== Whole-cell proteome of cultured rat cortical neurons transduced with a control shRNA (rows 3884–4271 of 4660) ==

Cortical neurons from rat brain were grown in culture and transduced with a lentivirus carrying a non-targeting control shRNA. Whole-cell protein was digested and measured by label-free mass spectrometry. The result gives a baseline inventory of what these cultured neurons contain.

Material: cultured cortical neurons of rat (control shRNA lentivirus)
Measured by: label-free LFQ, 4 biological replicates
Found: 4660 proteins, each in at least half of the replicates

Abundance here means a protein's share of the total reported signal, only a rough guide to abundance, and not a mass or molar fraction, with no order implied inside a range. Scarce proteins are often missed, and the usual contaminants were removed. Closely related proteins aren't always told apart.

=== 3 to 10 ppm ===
Abcb6 (ATP-binding cassette sub-family B member 6) [O70595]; Abhd17c (Alpha/beta hydrolase domain-containing protein 17C) [B5DFK7]; Acbd5 (Acyl-CoA-binding domain-containing protein 5) [A0FKI7]; Acot5 (Acyl-CoA thioesterase 5) [A0A0G2K4M8]; Acot8 (Acyl-coenzyme A thioesterase 8) [Q8VHK0]; Acyp2 (Acylphosphatase-2) [P35745]; Adam22 (ADAM metallopeptidase domain 22) [M0R5P8]; Adamts3 (ADAM metallopeptidase with thrombospondin type 1, motif 3) [D4AD55]; Ahsa2 (Activator of HSP90 ATPase homolog 2) [A0A0G2K7W5]; Akap10 (A-kinase anchoring protein 10) [F1LNB3]; Amacr (Alpha-methylacyl-CoA racemase) [P70473]; Anapc4 (Anaphase-promoting complex subunit 4) [D3ZUB7]; Apip (Methylthioribulose-1-phosphate dehydratase) [D3ZUI1]; Aqr [A3KNA0]; Araf (Serine/threonine-protein kinase A-Raf) [P14056]; Arhgap44 (Rho GTPase-activating protein 44) [F1LQX4]; Arhgef18 (Rho/Rac guanine nucleotide exchange factor 18) [F1LT94]; Arih2 (E3 ubiquitin-protein ligase ARIH2) [D3ZJB8]; Arl2bp (ADP-ribosylation factor-like protein 2-binding protein) [Q4V8C5].
Arl6ip4 (ADP-ribosylation factor-like protein 6-interacting protein 4) [Q4V8I5]; Atg4b (Cysteine protease ATG4B) [A0A0G2QC33]; B1WC88 (UPF0729 protein C18orf32 homolog); B4gat1 (Beta-1,4-glucuronyltransferase 1) [D3ZHA1]; Bcan (Brevican core protein) [P55068]; Bcap29 (B-cell receptor-associated protein) [Q5XIU4]; Bccip (BRCA2 and CDKN1A-interacting protein) [D3ZB65]; Bckdk (Branched-chain alpha-ketoacid dehydrogenase kinase) [Q00972]; Bicd2 (Bicaudal D homolog 2 (Drosophila)) [Q496Z1]; Bmerb1 (bMERB domain-containing protein 1) [Q5FVJ5]; Bod1 (Biorientation of chromosomes in cell division protein 1) [Q6AYJ2]; Bud31 (Protein BUD31 homolog) [O70454]; C2cd4c [D3ZLU0]; C5h1orf50 (Similar to human chromosome 1 open reading frame 50) [D4A7G9]; Ca2 (Carbonic anhydrase 2) [P27139]; Camkmt (Calmodulin-lysine N-methyltransferase) [B0K012]; Cand2 (Cullin-associated NEDD8-dissociated protein 2) [Q9R0L4]; Capg (Macrophage-capping protein) [Q6AYC4]; Cbfb (Core-binding factor subunit beta) [Q66HA7].
Ccdc28b (Ccdc28b protein) [B4F770]; Ccm2 (CCM2 scaffold protein) [A0A0G2JZF5]; Ccndbp1 (Cyclin-D1-binding protein 1) [Q5BK06]; Cd2bp2 (CD2 antigen cytoplasmic tail-binding protein 2) [B4F786]; Cd44 (CD44 antigen) [P26051]; Cdc23 (Cell division cycle protein 23 homolog) [F1LRQ6]; Cdc73 (Parafibromin) [Q4V8C8]; Cdh10 (Cadherin 10) [F1LR98]; Cdh8 (Cadherin-8) [O54800]; Cdk9 (Cyclin-dependent kinase 9) [Q641Z4]; Celsr2 (Cadherin EGF LAG seven-pass G-type receptor 2) [Q9QYP2]; Cemip2 (hyaluronoglucosaminidase) [D3ZZ19]; Cep41 (Centrosomal protein of 41 kDa) [Q4KM37]; Cert1 (Ceramide transfer protein) [D4ACN6]; Chga (Chromogranin-A) [P10354]; Chka (Choline kinase alpha) [Q01134]; Chp1 (Calcineurin B homologous protein 1) [P61023]; Clcn4 (H(+)/Cl(-) exchange transporter 4) [P51794]; Cmtm4 (CKLF-like MARVEL transmembrane domain containing 4) [D4A110].
Cnot11 (CCR4-NOT transcription complex subunit 11) [B0BNA9]; Cnpy4 (Canopy 4 homolog (Zebrafish)) [B1WC84]; Cog1 [F1LND1]; Cpt1c (Palmitoyl thioesterase CPT1C) [F1LN46]; Cybc1 (Cytochrome b-245 chaperone 1) [Q6AYA6]; Cyld (Ubiquitin carboxyl-terminal hydrolase CYLD) [Q66H62]; Dcaf5 (DDB1 and CUL4 associated factor 5) [G3V6K4]; Dcaf8 (DDB1- and CUL4-associated factor 8) [Q5U2M6]; Dctn5 (Dynactin subunit 5) [G3V8C0]; Ddhd1 (DDHD domain containing 1) [Q3ZAU5]; Ddx20 (Probable ATP-dependent RNA helicase DDX20) [F1MAM8]; Dffa (DNA fragmentation factor subunit alpha) [Q498U6]; Dgkh (Diacylglycerol kinase) [D3ZSZ6]; Dgkq (Diacylglycerol kinase theta) [D3ZEY4]; Dhx29 (ATP-dependent RNA helicase DHX29) [D3ZHW0]; Diablo (Diablo IAP-binding mitochondrial protein) [Q5RK17]; Dip2a (Disco-interacting protein 2 homolog A) [F1LZ43]; Dipk1b (Divergent protein kinase domain 1B) [Q5FVL3]; Dlgap1 (Disks large-associated protein 1) [P97836].
Dmap1 (DNA methyltransferase 1-associated protein 1) [Q568Y6]; Dnajb14 (DnaJ homolog subfamily B member 14) [A0A0G2JTM9]; Dop1a (DOP1 leucine zipper like protein A) [D4A0Y2]; Dpcd (Protein DPCD) [Q6AYM4]; Dpf1 (Zinc finger protein neuro-d4) [P56163]; Dpp9 (dipeptidyl-peptidase IV) [M0R781]; Dusp12 (Dual specificity protein phosphatase 12) [Q9JIM4]; Dvl3 (Dishevelled segment polarity protein 3) [D4ADV8]; Ebna1bp2 (EBNA1 binding protein 2) [Q5M920]; Edem3 (alpha-1,2-Mannosidase) [D4AB70]; Ehmt2 (Euchromatic histone lysine methyltransferase 2) [A0A0G2JTA5]; Eif2ak2 (Interferon-induced, double-stranded RNA-activated protein kinase) [Q63184]; Eif4ebp2 [Q497A9]; Elovl4 (Elongation of very long chain fatty acids protein) [D4ACH5]; Elp5 (Elongator complex protein 5) [Q6IUP3]; Endod1 (Endonuclease domain containing 1) [D3ZIP8]; Entpd6 (Ectonucleoside triphosphate diphosphohydrolase 6) [Q9ER31]; Epha3 (Ephrin type-A receptor 3) [O08680]; Epha7 (Ephrin type-A receptor 7) [P54759].
Epn3 (Epsin-3) [Q4V882]; Esyt2 (Extended synaptotagmin-2) [D3ZJ32]; Exosc10 (Exosome complex component 10) [D4A1X2]; F7F163; Fam110b (Protein FAM110B) [Q5BJX5]; Fam131b (Protein FAM131B) [Q568Z1]; Fam177a1 [D3ZIM7]; Fam219a (Family with sequence similarity 219, member A) [D4AAI7]; Fam50a (Family with sequence similarity 50, member A) [G3V9M8]; Fbxo3 (F-box only protein 3) [D4ABP9]; Fcsk (Fucose kinase) [A0A0G2JVI4]; Fgd3 (FYVE, RhoGEF and PH domain containing 3) [D3ZS34]; Fkbp10 (peptidylprolyl isomerase) [Q5U2V1]; Fkbp1b (Peptidyl-prolyl cis-trans isomerase FKBP1B) [P97534]; Foxg1 (Forkhead box protein G1) [Q00939]; Frg1 (Protein FRG1) [D3ZZK8]; Fundc2 (FUN14 domain-containing protein 2) [D3ZAQ0]; Fzd3 (Frizzled class receptor 3) [M0RCN5]; G2 (RIKEN cDNA D430041D05 gene like) [F1LXC7].
Gab1 (GRB2-associated binding protein 1) [D3ZAL7]; Gabpa (GA binding protein transcription factor subunit alpha) [D4ACQ9]; Gale (UDP-glucose 4-epimerase) [P18645]; Galnt1 (Polypeptide N-acetylgalactosaminyltransferase 1) [Q10473]; Galnt16 (Polypeptide N-acetylgalactosaminyltransferase) [F1LQN1]; Gamt (Guanidinoacetate N-methyltransferase) [P10868]; Gdpd5 (Glycerophosphodiester phosphodiesterase domain containing 5) [G3V9L7]; Gemin5 (Gem-associated protein 5) [D3ZGD0]; Git2 (ARF GTPase-activating protein GIT2) [Q66H91]; Gk (Glycerol kinase) [Q63060]; Gng10 (Guanine nucleotide-binding protein subunit gamma) [Q3KRE3]; Gnl3l (G protein nucleolar 3 like) [D3ZMZ9]; Golga7b (Golgin A7 family, member B) [F1M362]; Golph3 (Golgi phosphoprotein 3) [Q9ERE4]; Gpat4 (1-acylglycerol-3-phosphate O-acyltransferase 6 (Lysophosphatidic acid acyltransferase, zeta)) [Q0ZFS7]; Gprasp2 (G protein-coupled receptor associated sorting protein 2) [D4A542]; Gprc5b (G protein-coupled receptor, class C, group 5, member B) [A0A0G2K4B0]; Gprin3 [D3ZF21]; Grik2 (Glutamate receptor ionotropic, kainate 2) [P42260].
Grm2 (Metabotropic glutamate receptor 2) [P31421]; Gspt2 (G1 to S phase transition 2) [A0A096MJE3]; Gtf2f1 (General transcription factor IIF subunit 1) [Q6AY96]; Hook2 (Hook microtubule-tethering protein 2) [E9PTX3]; Icam5 (Intercellular adhesion molecule 5) [D4A435]; Ilvbl (2-hydroxyacyl-CoA lyase 2) [D4ACG2]; Inppl1 (Phosphatidylinositol 3,4,5-trisphosphate 5-phosphatase 2) [Q9WVR3]; Ints7 (Integrator complex subunit 7) [D4ADS6]; Iqcb1 (IQ motif containing B1) [D4A6J0]; Irf2bp2 [M0R9Z5]; Iws1 (Protein IWS1 homolog) [Q3SWT4]; Jagn1 (Protein jagunal homolog 1) [Q4KM64]; Jakmip2 (Janus kinase and microtubule interacting protein 2) [D3ZQE7]; Kcmf1 (E3 ubiquitin-protein ligase KCMF1) [A0A0G2JX46]; Kcnd2 (A-type voltage-gated potassium channel KCND2) [Q63881]; Kdm4b (Lysine-specific demethylase 4B) [M0RB75]; Kdm5b (Lysine-specific demethylase 5B) [A0A0G2K3N6]; Kif1b (Kinesin-like protein KIF1B) [O88658]; Klhl9 (Kelch-like 9 (Drosophila)) [B5DEL5].
Lactb2 (Endoribonuclease LACTB2) [Q561R9]; Ldb1 (LIM domain binding 1) [D3ZT89]; Lmcd1 (LIM and cysteine-rich domains protein 1) [Q6AYF2]; LOC681355 [F1M1A6]; Lyrm9 (LYR motif-containing protein 9) [B2RZD7]; Man2a2 (Alpha-mannosidase) [A0A0G2JWG1]; Mbnl2 (Muscleblind-like protein 2) [F2Z3T4]; Med22 (Mediator of RNA polymerase II transcription subunit 22) [A0JPN6]; Med23 (Mediator of RNA polymerase II transcription subunit 23) [Q5EB59]; Med24 (Mediator of RNA polymerase II transcription subunit 24) [Q4V8B3]; Med30 (Mediator of RNA polymerase II transcription subunit 30) [D3ZG00]; Megf9 (Multiple epidermal growth factor-like domains protein 9) [D4A3L3]; Mepce (RNA methyltransferase) [G3V656]; Mex3a (Mex-3 RNA binding family member A) [A0A1B0GWR7]; Mib1 (E3 ubiquitin-protein ligase MIB1) [D3ZUV2]; Micu3 (Calcium uptake protein 3, mitochondrial) [A0A8I6A2H6]; Mindy2 (Ubiquitin carboxyl-terminal hydrolase) [D3ZWA1]; Minpp1 (Multiple inositol polyphosphate phosphatase 1) [O35217]; Mkln1 (Muskelin) [Q99PV3].
Mkrn2 (E3 ubiquitin-protein ligase makorin-2) [Q5XI23]; Mlst8 (Target of rapamycin complex subunit LST8) [Q9Z2K5]; Mmgt1 (ER membrane protein complex subunit 5) [B5DF51]; Mob2 (MOB kinase activator 2) [D3ZLX3]; Mospd2 (Motile sperm domain containing 2) [D4A4X7]; Mpp3 (MAGUK p55 subfamily member 3) [O88954]; Mrpl18 [B2RZ57]; Mrpl21 (Large ribosomal subunit protein bL21m) [D3ZMR9]; Mrpl35 (Large ribosomal subunit protein bL35m) [D3ZE10]; Mrpl54 (Large ribosomal subunit protein mL54) [D3Z9K2]; Mrps11 (Mitochondrial ribosomal protein S11) [D4A040]; Mrps17 [D3ZTR1]; Mrps21 (Mitochondrial ribosomal protein S21) [B2RYT0]; Msh2 (DNA mismatch repair protein Msh2) [P54275]; Msmo1 (Methylsterol monooxygenase 1) [O35532]; Mt-nd4 (NADH-ubiquinone oxidoreductase chain 4) [P05508]; Mtmr6 (Phosphatidylinositol-3,5-bisphosphate 3-phosphatase MTMR6) [A0A0G2JXT6]; Mtrf1l (Peptide chain release factor 1-like, mitochondrial) [Q4V7E5]; Myadm (Myeloid-associated differentiation marker) [Q6VBQ5].
Nck1 (NCK adaptor protein 1) [A0A0G2JUA7]; Nckipsd (NCK interacting protein with SH3 domain) [D3ZWX4]; Ndc1 (Nucleoporin NDC1) [Q6AXN4]; Ndufaf1 (Complex I intermediate-associated protein 30, mitochondrial) [F1LWG4]; Ndufaf7 (Protein arginine methyltransferase NDUFAF7, mitochondrial) [Q5XI79]; Necab1 (N-terminal EF-hand calcium-binding protein 1) [Q9ESB5]; Nek9 (non-specific serine/threonine protein kinase) [A0A0G2K8N9]; Nenf (Neudesin) [Q6IUR5]; Nfia (Nuclear factor 1 A-type) [P09414]; Nhlrc2 (NHL repeat-containing protein 2) [D3ZLM5]; Nkrf (NF-kappa-B-repressing factor) [A0A0U1RRZ3]; Nob1 (RNA-binding protein NOB1) [Q6VEU1]; Npdc1 (Neural proliferation, differentiation and control, 1) [Q6AY81]; Npy (Pro-neuropeptide Y) [P07808]; Nudt16l1 (Tudor-interacting repair regulator protein) [B0BNG7]; Nup107 (Nuclear pore complex protein Nup107) [P52590]; Nup37 (Nucleoporin Nup37) [G3V6M8]; Nup43 (Nucleoporin 43) [M0R9Y3]; Nup54 (Nuclear pore complex protein Nup54) [P70582].
Nup88 (Nuclear pore complex protein Nup88) [O08658]; Nwd2 (NACHT and WD repeat domain containing 2) [A0A0G2JZT1]; Ocrl (Inositol polyphosphate 5-phosphatase OCRL) [D3ZGS3]; Ophn1 (Oligophrenin-1) [P0CAX5]; Otud4 (ubiquitinyl hydrolase 1) [F1M7Q7]; P4htm (Transmembrane prolyl 4-hydroxylase) [D3ZJG3]; Pag1 (Phosphoprotein associated with glycosphingolipid-enriched microdomains 1) [Q9JM80]; Parg (Poly(ADP-ribose) glycohydrolase) [Q9QYM2]; Parva (Alpha-parvin) [Q9HB97]; Pcdh19 (Protocadherin-19) [D3ZG18]; Pcdhga3 (Protocadherin gamma a3) [D4ACT8]; Pcsk2 (Neuroendocrine convertase 2) [P28841]; Pdcd11 (Protein RRP5 homolog) [D3ZNI3]; Pde4b (3',5'-cyclic-AMP phosphodiesterase 4B) [P14646]; Pef1 (Peflin) [Q641Z8]; Pex1 (Peroxisomal ATPase PEX1) [D3ZZB2]; Phactr1 (Phosphatase and actin regulator 1) [P62024]; Phf14 (PHD finger protein 14) [G3V9T6]; Phka1 (Phosphorylase b kinase regulatory subunit alpha, skeletal muscle isoform) [Q64649].
Pias2 (E3 SUMO-protein ligase PIAS2) [Q6AZ28]; Plat (Tissue-type plasminogen activator) [P19637]; Plekhd1 (Pleckstrin homology domain-containing family D member 1) [B1WBU8]; Pnma2 (PNMA family member 2) [D4A068]; Pofut1 (GDP-fucose protein O-fucosyltransferase 1) [Q6EV70]; Polr2d (RNA polymerase II subunit D) [D4A259]; Ppfia1 (PTPRF interacting protein alpha 1) [A0A0G2K3L9]; Ppie (Peptidyl-prolyl cis-trans isomerase E) [B0BMU0]; Ppip5k2 (Inositol hexakisphosphate and diphosphoinositol-pentakisphosphate kinase) [A0A096MK18]; Ppp1r13b (Protein phosphatase 1, regulatory subunit 13B) [A0A0G2KB61]; Ppp1r37 (Protein phosphatase 1 regulatory subunit 37) [B2RYF1]; Ppp4c (Serine/threonine-protein phosphatase 4 catalytic subunit) [Q5BJ92]; Ppwd1 (Peptidylprolyl isomerase domain and WD repeat-containing protein 1) [D3ZVP6]; Pqbp1 (Polyglutamine-binding protein 1) [Q6PCT5]; Prkaa2 (5'-AMP-activated protein kinase catalytic subunit alpha-2) [Q09137]; Prorp (Mitochondrial ribonuclease P catalytic subunit) [B5DF07]; Prpf39 (Pre-mRNA-processing factor 39) [D4A5S9]; Prps2 (Ribose-phosphate pyrophosphokinase 2) [P09330]; Prrt1 (Proline-rich transmembrane protein 1) [Q6MG82].
Psen1 (Presenilin-1) [P97887]; Ptdss2 (Phosphatidylserine synthase 2) [B2GV22]; Ptprj (Protein-tyrosine-phosphatase) [E9PTB7]; Q6AY64 (UPF0669 protein C6orf120 homolog); Qrich1 (Glutamine-rich 1) [F1M4M7]; R3hcc1 (R3H domain and coiled-coil containing 1) [F1LZB0]; R3hdm2 (R3H domain containing 2) [A0A0G2K4E8]; Rab11fip2 (Rab11 family-interacting protein 2) [D3ZD48]; Rab39a (small monomeric GTPase) [D3ZZP2]; Rab3d (GTP-binding protein Rab-3D) [Q63942]; Rab3ip (Rab-3A-interacting protein) [Q62739]; Rabep2 (Rab GTPase-binding effector protein 2) [Q62835]; Ralbp1 (RalA-binding protein 1) [Q62796]; Rap1gap2 (RAP1 GTPase activating protein 2) [A0A0G2K0S7]; Rasgrf2 (Ras-specific guanine nucleotide-releasing factor 2) [Q99JE4]; Rbbp6 (RB binding protein 6, ubiquitin ligase) [G3V953]; Rbm12b (RNA binding motif protein 12B) [D3ZM54]; Rbm15b (Putative RNA-binding protein 15B) [D3ZHD6]; Rbm42 (RNA-binding protein 42) [Q6AXT7].
Rbx1 (E3 ubiquitin-protein ligase RBX1) [Q498D8]; Rem2 (GTP-binding protein REM 2) [Q9WTY2]; Rfc2 (Replication factor C subunit 2) [Q641W4]; Rftn2 (Raftlin family member 2) [D3ZII1]; Rfx3 (Transcription factor RFX3) [A0A0G2JYT9]; Rhof (Ras homolog family member F, filopodia associated) [D3ZRB3]; Rhog (Rho-related GTP-binding protein RhoG) [Q32PX6]; Rilpl1 (RILP-like protein 1) [D3ZUQ0]; Rlbp1 (Retinaldehyde-binding protein 1) [D3Z956]; Rnf220 (E3 ubiquitin-protein ligase RNF220) [D4AA66]; Rngtt (mRNA-capping enzyme) [D3ZH30]; Rps6ka2 (Ribosomal protein S6 kinase) [F1M7N7]; Rrp7a (Ribosomal RNA-processing protein 7 homolog A) [D4AE65]; Rsrc2 (Arginine/serine-rich coiled-coil protein 2) [Q5PQR4]; Rufy1 (RUN and FYVE domain-containing protein 1) [F1LR42]; Rundc3b (RUN domain-containing protein 3B) [Q3B7K9]; Samd4b (Sterile alpha motif domain containing 4B) [D4A769]; Sanbr (SANT and BTB domain regulator of class switch recombination) [A1A5R8]; Sap130 (Sin3A associated protein 130) [D3ZLP9].
Scrn3 (Secernin 3) [A0A0G2K189]; Sdhaf1 (Succinate dehydrogenase assembly factor 1, mitochondrial) [B0K036]; Sdk2 (Sidekick cell adhesion molecule 2) [D3ZDA6]; Sec14l2 (SEC14-like protein 2) [Q99MS0]; Sec61a2 (SEC61 translocon subunit alpha 2) [D3ZEH3]; Sema4c (Semaphorin-4C) [D4A9J3]; Senp3 (SUMO specific peptidase 3) [G3V7S5]; Serpini1 (Neuroserpin) [Q9JLD2]; Sh3bgrl2 (SH3 domain-binding glutamic acid-rich-like protein) [A0A0G2K8I0]; Sike1 (Suppressor of IKBKE 1) [Q5FWT9]; Slain2 (SLAIN motif family, member 2) [G3V6A2]; Slc25a29 (Mitochondrial basic amino acids transporter) [Q5HZE0]; Slc25a51 (Mitochondrial nicotinamide adenine dinucleotide transporter SLC25A51) [Q52KK3]; Slc2a13 (Proton myo-inositol cotransporter) [Q921A2]; Slc30a1 (Proton-coupled zinc antiporter SLC30A1) [Q62720]; Slc44a2 (Choline transporter-like protein 2) [B4F795]; Slc4a8 (Electroneutral sodium bicarbonate exchanger 1) [Q6RVG2]; Slc8a2 (Sodium/calcium exchanger 2) [P48768]; Slit3 (Slit homolog 3 protein) [O88280].
Smc4 (Structural maintenance of chromosomes protein) [F1MAD9]; Smpd1 (Sphingomyelin phosphodiesterase) [Q5XIA6]; Smpd2 (Sphingomyelin phosphodiesterase 2) [Q9ET64]; Smyd2 (N-lysine methyltransferase SMYD2) [Q7M6Z3]; Snrk (SNF-related serine/threonine-protein kinase) [Q63553]; Snx7 (RCG28719) [Q66H41]; Spock3 (SPARC/osteonectin, cwcv and kazal like domains proteoglycan 3) [D3ZUT1]; Spryd7 (SPRY domain-containing protein 7) [Q5M7T2]; Sra1 (Steroid receptor RNA activator 1) [Q6QGW5]; St8sia2 (Alpha-2,8-sialyltransferase 8B) [Q07977]; Stambp (STAM-binding protein) [Q8R424]; Stard7 (Phosphatidylcholine transfer protein) [A0A0G2JWY8]; Stk25 (Serine/threonine-protein kinase 25) [Q6V9V9]; Stk32c (Serine/threonine-protein kinase 32C) [D4A3D9]; Stom (Stomatin) [Q5XI04]; Stxbp5l (Syntaxin binding protein 5L) [D3ZU84]; Supt4h1 (Transcription elongation factor SPT4) [B5DEM7]; Svbp (Small vasohibin-binding protein) [Q4KLG3]; Tab3 (TGF-beta activated kinase 1 (MAP3K7) binding protein 3) [F1M1D2].
Taf10 [B4F7B2]; Taf9b/Taf9 (Transcription initiation factor TFIID subunit 9B) [Q62880]; Tapt1 [D4A533]; Tatdn1 (Deoxyribonuclease TATDN1) [M0R6T1]; Tbc1d19 [B2GV89]; Tbcel (Tubulin-specific chaperone cofactor E-like protein) [Q5PQJ7]; Tbl3 (Transducin beta-like protein 3) [Q5U2W5]; Tbr1 (T-box brain transcription factor 1) [D4A6N8]; Tcaf1 (TRPM8 channel-associated factor 1) [D3Z8A4]; Tdrd3 (Tudor domain-containing protein 3) [Q66HC1]; Tdrd7 (Tudor domain-containing protein 7) [Q9R1R4]; Terf2 (Telomeric repeat-binding factor) [D3ZJF7]; Terf2ip (Telomeric repeat-binding factor 2-interacting protein 1) [Q5EAN7]; Tgfbrap1 (Transforming growth factor, beta receptor associated protein 1) [A0A0G2JV19]; Them6 (Protein THEM6) [Q5XIE1]; Thoc1 (THO complex subunit 1) [Q6TUH4]; Thoc3 [B5DEY5]; Timmdc1 (Complex I assembly factor TIMMDC1, mitochondrial) [Q6AY94]; Timp2 (Metalloproteinase inhibitor 2) [P30121].
Tmem245 (Transmembrane protein 245) [D3ZXD8]; Tmem68 (Transmembrane protein 68) [D3ZF19]; Tmf1 (TATA element modulatory factor 1) [A0A0G2JZ48]; Tmtc4 (Protein O-mannosyl-transferase TMTC4) [F1MAQ6]; Tnrc6b (Trinucleotide repeat containing adaptor 6B) [A0A0G2K6R0]; Tnrc6c (Trinucleotide repeat containing adaptor 6C) [D3ZRA6]; Top3b (DNA topoisomerase) [D4A9Z2]; Tpbg (Trophoblast glycoprotein) [Q5PQV5]; Trappc2l (Trafficking protein particle complex subunit 2-like protein) [B2RYU6]; Tsen15 (tRNA splicing endonuclease subunit 15) [D3ZFW1]; Tubgcp2 [B2RYP8]; Tusc2 (Tumor suppressor 2, mitochondrial calcium regulator) [D3Z8Q5]; Tut7 (RNA uridylyltransferase) [D3ZKR9]; Ube2q1 (E2 ubiquitin-conjugating enzyme) [B2GV55]; Ubr5 (E3 ubiquitin-protein ligase UBR5) [Q62671]; Uhrf2 (E3 ubiquitin-protein ligase UHRF) [D3ZK36]; Upf2 (UPF2, regulator of nonsense mediated mRNA decay) [D3ZT03]; Upf3b (UPF3B, regulator of nonsense mediated mRNA decay) [D3ZBE8]; Uqcc1 (Ubiquinol-cytochrome c reductase complex assembly factor 1) [Q32Q54].
Urm1 (Ubiquitin-related modifier 1) [B6ID11]; Vldlr (Very low-density lipoprotein receptor) [P98166]; Vps13d (Vacuolar protein sorting 13 homolog D) [A0A0G2JYD4]; Vrk1 (Serine/threonine-protein kinase VRK1) [Q6AYA2]; Vwa5a (von Willebrand factor A domain-containing protein 5A) [Q75WE7]; Wac (WW domain containing adaptor with coiled-coil) [F1LW69]; Wars2 (tryptophan--tRNA ligase) [F1M8H2]; Washc3 (WASH complex subunit 3) [D3ZKX1]; Wdr36 (WD repeat domain 36) [F1MA04]; Wdr59 (WD repeat domain 59) [D3ZGZ9]; Wdr77 (Methylosome protein WDR77) [Q4QR85]; Wdr91 (WD repeat-containing protein 91) [B2RYI0]; Wfs1 (Wolframin ER transmembrane glycoprotein) [E9PT53]; Wnk1 (Serine/threonine-protein kinase WNK1) [Q9JIH7]; Xrcc5 (X-ray repair cross-complementing protein 5) [G3V817]; Xrcc6 (X-ray repair cross-complementing protein 6) [Q6AZ64]; Ydjc (Carbohydrate deacetylase) [Q5RJN8]; Yif1b (Protein YIF1B) [Q6PEC3]; Yipf3 (Protein YIPF3) [Q6TUD4].
Yrdc (Threonylcarbamoyl-AMP synthase) [Q499R4]; Yy1 (Transcription factor YY2) [Q8CHJ4]; Zfp330 (Zinc finger protein 330) [D3ZSN4]; Zfp512b (Zinc finger protein 512B) [D3ZJ29]; Zfp598 (RING-type E3 ubiquitin transferase) [D3ZR64]; Zhx3 (Zinc fingers and homeoboxes protein 3) [Q80Z36]; Zmym2 (Zinc finger MYM-type containing 2) [D4A3R6]; Znf148 (Zinc finger protein 148) [Q62806].